PC 34:4

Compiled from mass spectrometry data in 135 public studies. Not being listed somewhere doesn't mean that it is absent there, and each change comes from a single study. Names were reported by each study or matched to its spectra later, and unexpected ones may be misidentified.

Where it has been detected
  blood plasma (Homo sapiens) — 20 studies
  liver (Mus musculus) — 11 studies
  blood serum (Homo sapiens) — 10 studies
  blood plasma (Mus musculus) — 9 studies
  blood serum (Mus musculus) — 5 studies
  blood plasma (Rattus norvegicus) — 5 studies
  head (Drosophila melanogaster) — 3 studies
  kidney (Mus musculus) — 3 studies
  skeletal muscle (Mus musculus) — 3 studies
  sciatic nerve (Mus musculus) — 3 studies
  retina (Mus musculus) — 3 studies
  blood serum (Rattus norvegicus) — 3 studies
  breast cancer cell lines (Homo sapiens) — 2 studies
  kidney cancer cell lines (Homo sapiens) — 2 studies
  liver cancer cell lines (Homo sapiens) — 2 studies
  prostate cancer cell lines (Homo sapiens) — 2 studies
  stomach cancer cell lines (Homo sapiens) — 2 studies
  thyroid cancer cells (Homo sapiens) — 2 studies
  urinary tract cancer cells (Homo sapiens) — 2 studies
  Huh-7 Lok cells (Homo sapiens) — 2 studies
  brain (Mus musculus) — 2 studies
  ear skin (Mus musculus) — 2 studies
  peritoneal macrophages (Mus musculus) — 2 studies
  bone marrow-derived macrophages (Mus musculus) — 2 studies
  cerebral cortex (Mus musculus) — 2 studies
  lung airways (Mus musculus) — 2 studies
  lung (Mus musculus) — 2 studies
  colon (Rattus norvegicus) — 2 studies
  liver (Rattus norvegicus) — 2 studies
  eggs (Aedes albopictus) — 1 study
  bulb (Allium sativum) — 1 study
  shoot (Arabidopsis thaliana) — 1 study
  seed (Arabidopsis thaliana) — 1 study
  leaf (Arabidopsis thaliana) — 1 study
  root (Arabidopsis thaliana) — 1 study
  blood plasma (Bos taurus) — 1 study
  follicular fluid (Bos taurus) — 1 study
  blood serum (Bos taurus) — 1 study
  duodenum (Canis lupus familiaris) — 1 study
  ileum (Canis lupus familiaris) — 1 study
  colon (Canis lupus familiaris) — 1 study
  rectum (Canis lupus familiaris) — 1 study
  blood plasma (Canis lupus familiaris) — 1 study
  skeletal muscle (Danio rerio) — 1 study
  fruit (Fragaria x ananassa) — 1 study
  autonomic ganglia cancer cell lines (Homo sapiens) — 1 study
  biliary tract cancer cell lines (Homo sapiens) — 1 study
  bone cancer cell lines (Homo sapiens) — 1 study
  central nervous system cancer cell lines (Homo sapiens) — 1 study
  endometrium cancer cell lines (Homo sapiens) — 1 study
  haematopoietic and lymphoid cancer cell lines (Homo sapiens) — 1 study
  large intestine cancer cell lines (Homo sapiens) — 1 study
  lung cancer cell lines (Homo sapiens) — 1 study
  esophagus cancer cell lines (Homo sapiens) — 1 study
  ovary cancer cell lines (Homo sapiens) — 1 study
  pancreas cancer cell lines (Homo sapiens) — 1 study
  pleura cancer cell lines (Homo sapiens) — 1 study
  salivary gland cancer cell lines (Homo sapiens) — 1 study
  skin cancer cell lines (Homo sapiens) — 1 study
  soft tissue cancer cell lines (Homo sapiens) — 1 study
  upper aerodigestive tract cancer cell lines (Homo sapiens) — 1 study
  HEK293 cells (Homo sapiens) — 1 study
  MDA-MB-468 cells (Homo sapiens) — 1 study
  subcutaneous adipose tissue (Homo sapiens) — 1 study
  visceral adipose tissue (Homo sapiens) — 1 study
  SKOV3IP1 cells (Homo sapiens) — 1 study
  urine (Homo sapiens) — 1 study
  bronchoalveolar lavage fluid (Homo sapiens) — 1 study
  Huh7 cells (Homo sapiens) — 1 study
  GSC 8-11 cells (Homo sapiens) — 1 study
  pancreatic cyst fluid (Homo sapiens) — 1 study
  skeletal muscle (Homo sapiens) — 1 study
  muscle (Homo sapiens) — 1 study
  AML cell lines (Homo sapiens) — 1 study
  CML cell lines (Homo sapiens) — 1 study
  Ewing sarcoma cell lines (Homo sapiens) — 1 study
  T-cell lymphoma cell lines (Homo sapiens) — 1 study
  bile duct cancer cell lines (Homo sapiens) — 1 study
  chondrosarcoma cell lines (Homo sapiens) — 1 study
  colorectal cancer cell lines (Homo sapiens) — 1 study
  endometrial cancer cell lines (Homo sapiens) — 1 study
  esophageal cancer cell lines (Homo sapiens) — 1 study
  giant cell tumor cells (Homo sapiens) — 1 study
  glioma cells (Homo sapiens) — 1 study
  other leukemia cell lines (Homo sapiens) — 1 study
  NSCLC cell lines (Homo sapiens) — 1 study
  small cell lung cancer cells (Homo sapiens) — 1 study
  diffuse large B-cell lymphoma cell lines (Homo sapiens) — 1 study
  Hodgkin lymphoma cell lines (Homo sapiens) — 1 study
  medulloblastoma cell lines (Homo sapiens) — 1 study
  melanoma cell lines (Homo sapiens) — 1 study
  mesothelioma cell lines (Homo sapiens) — 1 study
  multiple myeloma cells (Homo sapiens) — 1 study
  neuroblastoma cell lines (Homo sapiens) — 1 study
  osteosarcoma cell lines (Homo sapiens) — 1 study
  ovarian cancer cell lines (Homo sapiens) — 1 study
  pancreatic cancer cell lines (Homo sapiens) — 1 study
  soft tissue sarcoma cells (Homo sapiens) — 1 study
  upper aerodigestive cancer cells (Homo sapiens) — 1 study
  K562 cells (Homo sapiens) — 1 study
  iPSC-derived cardiomyocytes (Homo sapiens) — 1 study
  BT-549 cells (Homo sapiens) — 1 study
  liver (Homo sapiens) — 1 study
  melanoma xenograft tumor (Homo sapiens with Mus musculus) — 1 study
  esophagus (Homo sapiens) — 1 study
  prostate (Homo sapiens) — 1 study
  22Rv1 cells (Homo sapiens) — 1 study
  induced pluripotent stem cells (Homo sapiens) — 1 study
  pluripotent stem cells (Homo sapiens) — 1 study
  definitive endoderm (Homo sapiens) — 1 study
  anterior foregut endoderm (Homo sapiens) — 1 study
  lung progenitor cells (Homo sapiens) — 1 study
  hepatocytes (Homo sapiens) — 1 study
  umbilical cord blood plasma (Homo sapiens) — 1 study
  cord blood plasma (Homo sapiens) — 1 study
  feces (Homo sapiens) — 1 study
  brain organoids (Homo sapiens) — 1 study
  HepG2 cells (Homo sapiens) — 1 study
  prostate cell lines (Homo sapiens) — 1 study
  thyroid (Homo sapiens) — 1 study
  A375 cells (Homo sapiens) — 1 study
  MIA PaCa-2 cells (Homo sapiens) — 1 study
  blood (Homo sapiens) — 1 study
  peritoneal fluid (Homo sapiens) — 1 study
  foreskin fibroblasts (Homo sapiens) — 1 study
  foreskin fibroblasts (Homo sapiens with Human betaherpesvirus 5) — 1 study
  umbilical vein endothelial cells (Homo sapiens) — 1 study
  ARPE-19 cells (Homo sapiens) — 1 study
  MRC-5 cells (Homo sapiens) — 1 study
  MRC-9 cells (Homo sapiens) — 1 study
  white adipose tissue (Homo sapiens) — 1 study
  A549 cells (Homo sapiens) — 1 study
  foreskin fibroblasts (Human betaherpesvirus 5) — 1 study
  umbilical vein endothelial cells (Human betaherpesvirus 5) — 1 study
  ARPE-19 cells (Human betaherpesvirus 5) — 1 study
  MRC-5 cells (Human betaherpesvirus 5) — 1 study
  MRC-9 cells (Human betaherpesvirus 5) — 1 study
  leaf (Lactuca sativa) — 1 study
  juvenile whole animal (Metacarcinus magister) — 1 study
  whole animal (Metacarcinus magister) — 1 study
  adrenal gland (Mus musculus) — 1 study
  brown adipose tissue (Mus musculus) — 1 study
  eye (Mus musculus) — 1 study
  small intestine (Mus musculus) — 1 study
  testis (Mus musculus) — 1 study
  proximal small intestine (Mus musculus) — 1 study
  distal small intestine (Mus musculus) — 1 study
  gastric antrum (Mus musculus) — 1 study
  gastric corpus (Mus musculus) — 1 study
  dorsal root ganglion (Mus musculus) — 1 study
  epididymal adipose tissue (Mus musculus) — 1 study
  CH12 cells (Mus musculus) — 1 study
  C2C12 cells (Mus musculus) — 1 study
  blood serum (Mus musculus with Toxoplasma gondii) — 1 study
  heart (Mus musculus) — 1 study
  lung (Mus musculus with Mycobacterium tuberculosis) — 1 study
  spinal cord (Mus musculus) — 1 study
  adipose tissue (Mus musculus) — 1 study
  mPDAC1 cells (Mus musculus) — 1 study
  pancreatic cancer cells (Mus musculus) — 1 study
  feces (Mus musculus) — 1 study
  CD4+ T cells (Mus musculus) — 1 study
  portal vein plasma (Mus musculus) — 1 study
  cecal contents (Mus musculus) — 1 study
  leaf (Ocimum basilicum) — 1 study
  blood serum (Oncorhynchus mykiss) — 1 study
  supraspinatus muscle (Rattus norvegicus) — 1 study
  distal colon (Rattus norvegicus) — 1 study
  intestinal neoplasm (Rattus norvegicus) — 1 study
  hippocampus (Rattus norvegicus) — 1 study
  cortex (Rattus norvegicus) — 1 study
  gastrocnemius muscle (Rattus norvegicus) — 1 study
  skeletal muscle (vastus lateralis) (Rattus norvegicus) — 1 study
  heart (Rattus norvegicus) — 1 study
  kidney (Rattus norvegicus) — 1 study
  ovary (Rattus norvegicus) — 1 study
  lung (Rattus norvegicus) — 1 study
  small intestine (Rattus norvegicus) — 1 study
  brown adipose tissue (Rattus norvegicus) — 1 study
  white adipose tissue (Rattus norvegicus) — 1 study
  vena cava (Rattus norvegicus) — 1 study
  fruit (Solanum lycopersicum) — 1 study
  cultured cells (Trypanosoma brucei brucei) — 1 study

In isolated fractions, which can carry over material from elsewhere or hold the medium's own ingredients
  corpus luteum, lipid droplets (Bos taurus) — 1 study
  endometrial mesenchymal stem cells, culture medium (Homo sapiens) — 1 study
  blood plasma, HDL (Homo sapiens) — 1 study
  HT-29 cells, culture medium (Homo sapiens) — 1 study
  Caco-2 cells, culture medium (Homo sapiens) — 1 study
  gastric antrum, isolated glands (Mus musculus) — 1 study
  gastric corpus, isolated glands (Mus musculus) — 1 study
  endothelial cells, extracellular vesicles (Mus musculus) — 1 study
  skeletal muscle, mitochondria (Mus musculus) — 1 study

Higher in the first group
  blood plasma of healthy adult volunteers | enteral nutrition diet vs omnivore diet, day 5 | 1.9-fold (n=9)
  blood plasma of male Wistar rats | diet-induced obesity vs lean | 3.6-fold (n=4)
  plasma of mice bearing WM3311 human melanoma xenografts | long-chain triglyceride ketogenic diet vs control diet | 2-fold (n=10)
  plasma of mice bearing WM3311 human melanoma xenografts | LCT-MCT ketogenic diet vs control diet | 2.1-fold (n=10)
  plasma of female mice with experimental autoimmune encephalomyelitis | lauric acid-rich diet vs normal chow, both with vehicle | 8.2-fold (n=9)
  blood plasma of Ldlr-/- mice fed a high-fat diet enriched in trans unsaturated fatty acids vs blood plasma of Ldlr-/- mice fed a high-fat diet enriched in cis unsaturated fatty acids | trans vs cis unsaturated high-fat diet | 3-fold (n=10)
  blood serum of male Wistar rats | diet-induced obesity vs lean | 2.7-fold (n=5)
  human iPSC-derived brain organoids | PTEN, TP53, CDKN2A and CDKN2B knockout vs wild type, both 4 months old | 1.9-fold (n=5)
  human BT-549 breast cancer cells | eleostearic acid (25 µM, 8 h) vs vehicle, both with non-targeting siRNA | 11-fold (n=3)
  human BT-549 breast cancer cells | eleostearic acid (25 µM, 8 h) vs vehicle, both with ACSL1 siRNA | 11-fold (n=3)
  ear skin of mice at 10 weeks of age | Spade vs wild type at 10 weeks | 2.1-fold (n=3)
  feces of adult C57BL/6 mice | specific-pathogen-free microbiota vs germ-free | 3-fold (n=6)
  left ventricle heart tissue of mice | infarct region 3 days after ischemia/reperfusion vs sham control | 1.6-fold (n=6)
  liver of Ldlr-/- mice | myriocin vs no myriocin, both on trans-fatty-acid high-fat diet | 1.7-fold (n=10)
  liver of Ldlr-/- mice | trans-fatty-acid vs cis-fatty-acid high-fat diet | 1.9-fold (n=10)
  lung of adult female BALB/c mice | 12 weeks after Mycobacterium tuberculosis infection vs uninfected | 1.8-fold (n=5)
  microdissected lung airways of adult male BALB/c mice | house dust mite sensitization vs saline, filtered air | 1.8-fold (n=8)
  mouse pancreatic ductal adenocarcinoma mPDAC1 cells cultured in RPMI | alpha-eleostearic acid (50 uM, 24 h) vs vehicle, in RPMI | 3.1-fold (n=3)
  mouse pancreatic ductal adenocarcinoma mPDAC1 cells cultured in tumor interstitial fluid medium (TIFM) | alpha-eleostearic acid (50 uM, 24 h) vs vehicle, in TIFM | 4.2-fold (n=3)
  mouse pancreatic ductal adenocarcinoma mPDAC1 cells cultured in TIFM supplemented with arginine (1.149 mM) | alpha-eleostearic acid (50 uM, 24 h) vs vehicle, in TIFM plus arginine | 3.3-fold (n=3)
  mouse mPDAC1 pancreatic cancer cells cultured in TIFM (tumor interstitial fluid medium) | tung oil-BSA vs fatty acid-free BSA, cells in TIFM | 1.5-fold (n=3)
  spinal cord of Plp1-iCKO-Myrf mice | Cre-positive (Myrf loss) vs Cre-negative, 12 weeks after tamoxifen | 4.8-fold (n=5)
  spinal cord of Plp1-iCKO-Myrf mice | Cre-positive (Myrf loss) vs Cre-negative, 18 weeks after tamoxifen | 2.9-fold (n=8)
  left supraspinatus muscle of rats | 10 days after rotator cuff tear vs before tear | 4.1-fold (n=5)
  left supraspinatus muscle of rats | 30 days after rotator cuff tear vs before tear | 5.1-fold (n=5)
  left supraspinatus muscle of rats | 60 days after rotator cuff tear vs before tear | 3.1-fold (n=5)

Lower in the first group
  plasma of 36-week-old non-obese diabetic (NOD) mice | diabetic (type 1 diabetes) vs non-diabetic | 1.6-fold (n=30)
  plasma of obese postmenopausal breast cancer survivors on the South Beach diet weight-loss program | 1 month vs baseline on the South Beach diet | 1.9-fold (n=10)
  plasma of male Sprague-Dawley rats | isoproterenol-induced myocardial ischemia vs control | 2-fold (n=6)
  blood plasma of rats fed a high-fat diet vs blood plasma of rats fed a low-fat control diet | high-fat diet vs low-fat control diet, before meal | 4.1-fold (n=10)
  blood plasma of rats fed a high-fat diet vs blood plasma of rats fed a low-fat control diet | high-fat diet vs low-fat control diet, after meal | 3.8-fold (n=10)
  serum of adult mice | fasted vs fed in TgL mice after tamoxifen | 1.6-fold (n=4)
  brain of 8-10 week old male C57BL/6J mice | Fads2 knockout vs wild type | 2.2-fold (n=3)
  in vitro differentiated CD4+ T cells from wild-type C57BL/6 mice | Th17 conditions vs no added cytokines, wild type | 1.7-fold (n=3)
  cultured bloodstream-form Trypanosoma brucei brucei strain 427 cells | MMV688776 (0.5 µM, 5 h) vs DMSO | 1.6-fold (n=3)
  distal colon of rats | fish oil vs no fish oil, with tumor | 2.1-fold (n=3)
  eye of 8-10 week old male C57BL/6J mice | Fads2 knockout vs wild type | 2.5-fold (n=3)
  cultured primary human hepatocytes | fatty acid-enriched medium vs untreated | 2-fold (n=4)
  human HepG2 cells cultured in high-glucose DMEM with 10% fetal calf serum, bulk lipid extracts | DHA vs vehicle control | 1.8-fold (n=3)
  testis of 8-10 week old male C57BL/6J mice | Fads2 knockout vs wild type | 5.8-fold (n=3)

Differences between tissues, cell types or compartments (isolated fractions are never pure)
  Mus musculus | bone marrow-derived macrophages vs resident peritoneal macrophages | 3.8-fold higher (n=6)
  Homo sapiens | cord blood vs first trimester maternal plasma | 2.6-fold lower (n=44)